Drosophila melanogaster robl, Dynein light chain roadblock [Q7KMS3]

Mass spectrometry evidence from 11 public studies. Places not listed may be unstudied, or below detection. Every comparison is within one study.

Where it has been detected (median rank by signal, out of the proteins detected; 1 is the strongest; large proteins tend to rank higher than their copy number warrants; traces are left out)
embryo | no. 650 of 1600 (1 study)
S2 cells | no. 750 of 1400 (1 study)
prepupa | no. 1700 of 6900 (1 study)
testis | no. 1600 of 5700 (1 study)
S2 cells (Drosophila melanogaster with Cricket paralysis virus) | no. 780 of 1400 (1 study)
S2R+ cells | no. 1700 of 4200 (1 study)
whole body | no. 2100 of 3100 (1 study)
larva | no. 2700 of 5100 (2 studies, 2600 to 2900)
head | no. 3200 of 6200 (2 studies, 3200 to 3300)

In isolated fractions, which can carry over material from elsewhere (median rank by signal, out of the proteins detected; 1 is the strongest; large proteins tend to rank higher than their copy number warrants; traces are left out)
L2-4 cells, soluble nuclear extract | no. 600 of 3800 (1 study)
L2-4 cells, cytoplasm | no. 700 of 3300 (1 study)
L2-4 cells, membranes | no. 780 of 3900 (1 study)
L2-4 cells, chromatin | no. 770 of 3400 (1 study)

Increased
fat body of third instar Drosophila melanogaster larvae; POLγ exonuclease-deficient mtDNA mutator vs tamas wild-type control: 1.7x (n=4)
dissected guts of adult female Drosophila melanogaster; P. entomophila infection (16 h) vs uninfected: 1.6x (n=5)